**MGAL_10B074680 Nuclear migration protein nudC, Mytilus galloprovincialis**

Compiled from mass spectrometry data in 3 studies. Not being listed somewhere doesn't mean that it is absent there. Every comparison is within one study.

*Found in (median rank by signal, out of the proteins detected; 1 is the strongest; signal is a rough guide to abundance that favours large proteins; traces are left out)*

  gill; no. 220 of 3600 (1 study)
  hemocytes; no. 350 of 1100 (1 study)
  oocytes; no. 990 of 2700 (1 study)